# CNBP, CCHC-type zinc finger nucleic acid binding protein in Chlorocebus sabaeus [A0A0D9R8Y5]

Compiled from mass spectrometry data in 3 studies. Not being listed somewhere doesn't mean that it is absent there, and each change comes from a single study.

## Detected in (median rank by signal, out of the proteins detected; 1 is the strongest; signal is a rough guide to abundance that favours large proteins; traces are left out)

COS-7 cells — #710 of 7900 (1 study)
Vero E6 cells (Chlorocebus sabaeus with Severe acute respiratory syndrome coronavirus 2) — #640 of 5200 (2 studies, 510 to 780)
Vero E6 cells — #730 of 5100 (2 studies, 710 to 750)